**Rattus norvegicus ATP synthase, H+ transporting, mitochondrial F1 complex, delta subunit (Atp5d) [ENSRNOP00000020670]**

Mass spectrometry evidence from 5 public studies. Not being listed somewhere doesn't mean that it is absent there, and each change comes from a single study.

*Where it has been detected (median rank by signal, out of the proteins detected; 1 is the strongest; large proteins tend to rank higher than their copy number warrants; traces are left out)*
left ventricle; rank 250 of 5400 (1 study)
right ventricle; rank 300 of 5300 (1 study)
left atrium; rank 380 of 5600 (1 study)
right atrium; rank 410 of 5700 (1 study)
periodontal ligament; rank 360 of 600 (1 study)
neurointermediate lobe of pituitary; rank 4700 of 7800 (1 study)

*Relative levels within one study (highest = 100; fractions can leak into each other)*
left ventricle 100, right ventricle 96, left atrium 48, right atrium 42

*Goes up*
3 days of differentiation vs undifferentiated myoblasts — membrane-enriched fraction of rat L6 myoblast cell line differentiated into myotubes — 1.3x (n=3)
7-day myotubes vs undifferentiated myoblasts — membrane-enriched fraction of rat L6 myoblast cell line differentiated into myotubes — 1.8x (n=3)

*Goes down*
Tbx18 transduction vs GFP transduction — neonatal rat ventricular myocytes in culture — 1.3x (n=5)

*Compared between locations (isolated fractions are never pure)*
left atrium vs left ventricle — heart tissue of rats — 2.1x lower (n=3)
right atrium vs right ventricle — heart tissue of rats — 1.9x lower (n=3)